# Danio rerio Endophilin-B1 (sh3glb1a)

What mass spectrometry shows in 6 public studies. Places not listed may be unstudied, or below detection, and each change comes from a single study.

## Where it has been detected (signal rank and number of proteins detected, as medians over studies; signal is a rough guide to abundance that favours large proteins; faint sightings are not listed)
atrium	#1500 of 5300 (1 study)
ventricle	#1600 of 5000 (1 study)
endothelial cells	#1300 of 2000 (1 study)
larval trunk	#2700 of 5700 (1 study)
PAC2 cells	#3200 of 6400 (1 study)
liver	#3000 of 5200 (1 study)
embryo	#4900 of 7700 (1 study)